== Ovis aries JEQ12_013506 – Spectrin alpha chain, non-erythrocytic 1 ==

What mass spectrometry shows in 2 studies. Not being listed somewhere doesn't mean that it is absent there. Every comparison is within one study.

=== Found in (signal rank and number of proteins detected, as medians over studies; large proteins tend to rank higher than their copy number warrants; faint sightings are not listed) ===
  liver | rank 160 of 4800 (1 study)

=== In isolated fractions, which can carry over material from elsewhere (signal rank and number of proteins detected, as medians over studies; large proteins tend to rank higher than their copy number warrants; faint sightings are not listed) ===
  amniotic epithelial cells, microvesicle-depleted culture medium | rank 400 of 2100 (1 study)
  amniotic epithelial cells, culture medium | rank 600 of 2400 (1 study)